# A0A3Q2H705 Isoform of A0A3Q2LJM7, Ig-like domain-containing protein in Equus caballus

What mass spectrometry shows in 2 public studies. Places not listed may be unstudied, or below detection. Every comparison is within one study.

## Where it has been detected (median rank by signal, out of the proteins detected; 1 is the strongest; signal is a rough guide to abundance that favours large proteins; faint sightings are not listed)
• endometrium — no. 52 of 2000 (1 study)
• right atrium — no. 110 of 3000 (1 study)
• left atrium — no. 140 of 3100 (1 study)
• left ventricle — no. 260 of 2700 (1 study)